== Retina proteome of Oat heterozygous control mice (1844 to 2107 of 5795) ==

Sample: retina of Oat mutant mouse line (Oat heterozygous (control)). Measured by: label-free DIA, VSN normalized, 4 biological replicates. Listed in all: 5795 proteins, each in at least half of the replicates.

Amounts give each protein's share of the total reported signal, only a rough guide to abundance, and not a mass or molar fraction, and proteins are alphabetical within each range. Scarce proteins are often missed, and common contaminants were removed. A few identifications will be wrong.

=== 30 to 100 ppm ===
2410002F23Rik (RIKEN cDNA 2410002F23 gene); Abcf2 (ATP-binding cassette sub-family F member 2); Acaa2 (3-ketoacyl-CoA thiolase, mitochondrial); Acad8 (Isobutyryl-CoA dehydrogenase, mitochondrial); Acads (Short-chain specific acyl-CoA dehydrogenase, mitochondrial); Actr1b (Beta-centractin); Adpgk (ADP-dependent glucokinase); Afg3l2 (Mitochondrial inner membrane m-AAA protease component AFG3L2); Alcam (CD166 antigen); Arf4 (ADP-ribosylation factor 4); Arhgap35 (Rho GTPase-activating protein 35); Arhgef26 (Rho guanine nucleotide exchange factor (GEF) 26); Arhgef7 (Rho guanine nucleotide exchange factor 7); Arl8a (ADP-ribosylation factor-like protein 8A); Armc10 (Armadillo repeat-containing protein 10); Arpin (Arpin); Asah1 (Acid ceramidase); Atad1 (Outer mitochondrial transmembrane helix translocase); Atp9a (Probable phospholipid-transporting ATPase IIA); Bles03 (UPF0696 protein C11orf68 homolog); Bola2 (BolA-like protein 2); Brd3 (Bromodomain-containing protein 3); Btaf1 (B-TFIID TATA-box-binding protein-associated factor 1); Camk2g (Calcium/calmodulin-dependent protein kinase type II subunit gamma); Camkv (CaM kinase-like vesicle-associated protein); Capns1 (Calpain small subunit 1); Cask (Peripheral plasma membrane protein CASK); Ccdc47 (PAT complex subunit CCDC47).
Ccdc88a (Girdin); Cdc16 (Cell division cycle protein 16 homolog); Cdc73 (Parafibromin); Cdhr1 (Cadherin-related family member 1); Cdk9 (Cyclin-dependent kinase 9); Cdkn1b (Cyclin-dependent kinase inhibitor 1B); Celf1 (CUGBP Elav-like family member 1); Cisd2 (CDGSH iron-sulfur domain-containing protein 2); Clip1 (CAP-Gly domain-containing linker protein 1); Comt (Catechol O-methyltransferase); Coq8b (Atypical kinase COQ8B, mitochondrial); Coro7 (Coronin-7); Creb1 (Cyclic AMP-responsive element-binding protein 1); Crot (Peroxisomal carnitine O-octanoyltransferase); Cuta (Protein CutA); Cyfip1 (Cytoplasmic FMR1-interacting protein 1); Czib (CXXC motif containing zinc binding protein); Dbnl (Drebrin-like protein); Dcaf7 (DDB1- and CUL4-associated factor 7); Dcaf8 (DDB1- and CUL4-associated factor 8); Dclk2 (Serine/threonine-protein kinase DCLK2); Dcx (Neuronal migration protein doublecortin); Diras2 (GTP-binding protein Di-Ras2); Dkc1 (H/ACA ribonucleoprotein complex subunit DKC1); Dkk3 (Dickkopf-related protein 3); Dlg3 (Disks large homolog 3); Dnajc9 (DnaJ homolog subfamily C member 9); Dock7 (Dedicator of cytokinesis protein 7).
Dpf3 (Zinc finger protein DPF3); Dpm3 (Dolichol-phosphate mannosyltransferase subunit 3); Dus3l (tRNA-dihydrouridine(47) synthase [NAD(P)(+)]-like); Dusp3 (Dual specificity protein phosphatase 3); Dync2h1 (Cytoplasmic dynein 2 heavy chain 1); Edem3 (ER degradation-enhancing alpha-mannosidase-like protein 3); Ehd3 (EH domain-containing protein 3); Eif2b4 (Translation initiation factor eIF2B subunit delta); Eif2b5 (Translation initiation factor eIF2B subunit epsilon); Eif2s3x (Eukaryotic translation initiation factor 2 subunit 3, X-linked); Elavl4 (ELAV-like protein 4); Eloc (Elongin-C); Eml4 (Echinoderm microtubule-associated protein-like 4); Epb41l5 (Band 4.1-like protein 5); Ephb2 (Ephrin type-B receptor 2); Ercc3 (General transcription and DNA repair factor IIH helicase/translocase subunit XPB); Ergic1 (Endoplasmic reticulum-Golgi intermediate compartment protein 1); Exosc8 (Exosome complex component RRP43); Exosc9 (Exosome complex component RRP45); Fhl1 (Four and a half LIM domains protein 1); Flot1 (Flotillin-1); Flywch2 (FLYWCH family member 2); Fnta (Protein farnesyltransferase/geranylgeranyltransferase type-1 subunit alpha); Fryl (FRY-like transcription coactivator); Gabpa (GA-binding protein alpha chain); Gap43 (Neuromodulin); Gapvd1 (GTPase-activating protein and VPS9 domain-containing protein 1); Gas1 (Growth arrest-specific protein 1).
Gfap (Glial fibrillary acidic protein); Gipc1 (PDZ domain-containing protein GIPC1); Glrx5 (Glutaredoxin-related protein 5, mitochondrial); Gnai3 (Guanine nucleotide-binding protein G(i) subunit alpha-3); Gng3 (Guanine nucleotide-binding protein G(I)/G(S)/G(O) subunit gamma-3); Gngt1 (Guanine nucleotide-binding protein G(T) subunit gamma-T1); Golga2 (Golgin subfamily A member 2); Golga4 (Golgin subfamily A member 4); Golgb1 (Golgi autoantigen, golgin subfamily b, macrogolgin 1); Gpkow (G-patch domain and KOW motifs-containing protein); Gpr37 (Prosaposin receptor GPR37); Gripap1 (GRIP1-associated protein 1); Gtf3c5 (General transcription factor 3C polypeptide 5); Gucy1a1 (Guanylate cyclase soluble subunit alpha-1); Hcn1 (Potassium/sodium hyperpolarization-activated cyclic nucleotide-gated channel 1); Hdac6 (Protein deacetylase HDAC6); Hddc3 (Guanosine-3',5'-bis(diphosphate) 3'-pyrophosphohydrolase MESH1); Hectd1 (E3 ubiquitin-protein ligase HECTD1); Helz (Probable helicase with zinc finger domain); Hip1 (Huntingtin-interacting protein 1); Hist1h2aa (Histone H2A); Hnrnph2 (Heterogeneous nuclear ribonucleoprotein H2); Hook1 (Protein Hook homolog 1); Hpca (Neuron-specific calcium-binding protein hippocalcin); Hsd17b8 ((3R)-3-hydroxyacyl-CoA dehydrogenase); Hspa13 (Heat shock 70 kDa protein 13); Idh3g (Isocitrate dehydrogenase [NAD] subunit gamma 1, mitochondrial); Igsf9 (Protein turtle homolog A).
Ipo4 (Importin-4); Ipo9 (Importin-9); Iqgap1 (Ras GTPase-activating-like protein IQGAP1); Iws1 (Protein IWS1 homolog); Kbtbd11 (Kelch repeat and BTB domain-containing protein 11); Kcnb1 (Potassium voltage-gated channel subfamily B member 1); Kctd15 (BTB/POZ domain-containing protein KCTD15); Khdrbs1 (KH domain-containing, RNA-binding, signal transduction-associated protein 1); Kpna3 (Importin subunit alpha-4); Lactb (Serine beta-lactamase-like protein LACTB, mitochondrial); Larp1 (La-related protein 1); Lcmt1 (Leucine carboxyl methyltransferase 1); Lcp1 (Plastin-2); Lrrc4b (Leucine-rich repeat-containing protein 4B); Lsm14a (Protein LSM14 homolog A); Man2a2 (Alpha-mannosidase 2x); Map2k1 (Dual specificity mitogen-activated protein kinase kinase 1); Mcu (Calcium uniporter protein, mitochondrial); Memo1 (Protein MEMO1); Mgarp (Protein MGARP); Mob4 (MOB-like protein phocein); Mri1 (Methylthioribose-1-phosphate isomerase); Mta1 (Metastasis-associated protein MTA1); Mtarc2 (Mitochondrial amidoxime reducing component 2); Mtm1 (Myotubularin); Mtnd5 (NADH-ubiquinone oxidoreductase chain 5); Mtx1 (Metaxin-1); Mydgf (Myeloid-derived growth factor).
Ncald (Neurocalcin-delta); Ncbp2 (Nuclear cap-binding protein subunit 2); Ncoa2 (Nuclear receptor coactivator 2); Ndufb11 (NADH dehydrogenase [ubiquinone] 1 beta subcomplex subunit 11, mitochondrial); Nelfe (Negative elongation factor E); Nes (Nestin); Nipbl (Nipped-B-like protein); Nipsnap2 (Protein NipSnap homolog 2); Nkx2-2 (Homeobox protein Nkx-2.2); Nrf1 (Nuclear respiratory factor 1); Nucb2 (Nucleobindin-2); Nudcd1 (NudC domain-containing protein 1); Nup153 (Nuclear pore complex protein Nup153); Nup160 (Nuclear pore complex protein Nup160); Nup214 (Nuclear pore complex protein Nup214); Nup54 (Nuclear pore complex protein Nup54); Nutf2 (Nuclear transport factor 2); Nvl (Nuclear valosin-containing protein-like); P4ha1 (Prolyl 4-hydroxylase subunit alpha-1); Pabpc4 (Polyadenylate-binding protein); Pcbp4 (Poly(rC)-binding protein 4); Pcif1 (mRNA (2'-O-methyladenosine-N(6)-)-methyltransferase); Pdcd10 (Programmed cell death protein 10); Pdcl (Phosducin-like protein); Pde12 (2',5'-phosphodiesterase 12); Pgap1 (GPI inositol-deacylase); Phax (Phosphorylated adapter RNA export protein); Phpt1 (14 kDa phosphohistidine phosphatase).
Pin1 (Peptidyl-prolyl cis-trans isomerase NIMA-interacting 1); Pip4k2c (Phosphatidylinositol 5-phosphate 4-kinase type-2 gamma); Pitpnb (Phosphatidylinositol transfer protein beta isoform); Pmm2 (Phosphomannomutase 2); Pmpca (Mitochondrial-processing peptidase subunit alpha); Pogz (Pogo transposable element with ZNF domain); Polr2c (DNA-directed RNA polymerase II subunit RPB3); Polr2e (DNA-directed RNA polymerases I, II, and III subunit RPABC1); Ppfia1 (Ppfia1 protein); Ppp2r5b (Serine/threonine-protein phosphatase 2A 56 kDa regulatory subunit beta isoform); Ppp3r1 (Calcineurin subunit B type 1); Ppp4c (Serine/threonine-protein phosphatase 4 catalytic subunit); Preb (Guanine nucleotide-exchange factor SEC12); Prepl (Prolyl endopeptidase-like); Prkca (Protein kinase C alpha type); Prkcb (Protein kinase C beta type); Prox1 (Prospero homeobox protein 1); Prrc2c (Protein PRRC2C); Prune1 (Exopolyphosphatase PRUNE1); Pycr2 (Pyrroline-5-carboxylate reductase 2); Pym1 (Partner of Y14 and mago); QNG1 (Queuosine 5'-phosphate N-glycosylase/hydrolase); Rab3c (Ras-related protein Rab-3C); Rae1 (mRNA export factor); Rasa1 (RAS p21 protein activator 1); Rbm26 (RNA-binding protein 26); Rbm7 (RNA-binding protein 7); Rcor1 (REST corepressor 1).
Relch (RAB11-binding protein RELCH); Rer1 (Protein RER1); Rheb (GTP-binding protein Rheb); Rmdn3 (Regulator of microtubule dynamics protein 3); Rnf13 (E3 ubiquitin-protein ligase RNF13); Rnf214 (RING finger protein 214); Rpa2 (Replication protein A 32 kDa subunit); Rpa3 (Replication protein A 14 kDa subunit); Rptor (Regulatory-associated protein of mTOR); Rtf1 (RNA polymerase-associated protein RTF1 homolog); Sar1b (Small COPII coat GTPase SAR1B); Sbds (Ribosome maturation protein SBDS); Scai (Protein SCAI); Scamp3 (Secretory carrier-associated membrane protein 3); Sccpdh (Saccharopine dehydrogenase-like oxidoreductase); Scrib (Protein scribble homolog); Seh1l (Nucleoporin SEH1); Senp3 (Sentrin-specific protease 3); Setd1a (Histone-lysine N-methyltransferase SETD1A); Sf3b6 (Splicing factor 3B subunit 6); Sfn (14-3-3 protein sigma); Sh3gl1 (Endophilin-A2); Skic8 (Superkiller complex protein 8); Slc16a3 (Monocarboxylate transporter 4); Slc4a7 (Sodium bicarbonate cotransporter 3); Slc8a1 (Sodium/calcium exchanger 1); Sltm (SAFB-like transcription modulator); Smpd2 (Sphingomyelin phosphodiesterase 2).
Snca (Alpha-synuclein); Snx27 (Sorting nexin-27); Spon1 (Spondin-1); Ssrp1 (FACT complex subunit SSRP1); Stom (Stomatin); Stoml2 (Stomatin-like protein 2, mitochondrial); Sympk (Symplekin); Tbc1d24 (TBC1 domain family member 24); Tbcc (Tubulin-specific chaperone C); Tceal5 (Transcription elongation factor A protein-like 5); Thoc6 (THO complex subunit 6 homolog); Tiprl (TIP41-like protein); Tm9sf3 (Transmembrane 9 superfamily member 3); Tmem30a (Cell cycle control protein 50A); Tmx2 (Thioredoxin-related transmembrane protein 2); Tnpo3 (Transportin-3); Tpp1 (Tripeptidyl-peptidase 1); Trappc5 (Trafficking protein particle complex subunit 5); Trim2 (Tripartite motif-containing protein 2); Trim3 (Tripartite motif-containing protein 3); Trrap (Transformation/transcription domain-associated protein); Ttc7b (Tetratricopeptide repeat protein 7B); Tubg1 (Tubulin gamma-1 chain); Ube2e3 (Ubiquitin-conjugating enzyme E2 E3); Ube2o ((E3-independent) E2 ubiquitin-conjugating enzyme UBE2O); Ube2z (Ubiquitin-conjugating enzyme E2 Z); Ube3c (Ubiquitin-protein ligase E3C); Ufl1 (E3 UFM1-protein ligase 1).
Usp4 (Ubiquitin carboxyl-terminal hydrolase 4); Vac14 (Protein VAC14 homolog); Vcam1 (Vascular cell adhesion protein 1); Vcpip1 (Deubiquitinating protein VCPIP1); Vwa5a (von Willebrand factor A domain-containing protein 5A); Wapl (Wings apart-like protein homolog); Wars2 (Tryptophan--tRNA ligase, mitochondrial); Wasf3 (Actin-binding protein WASF3); Wdfy1 (WD repeat and FYVE domain-containing protein 1); Xrcc5 (X-ray repair cross-complementing protein 5); Yif1b (Protein YIF1B); Ythdf3 (YTH domain-containing family protein 3).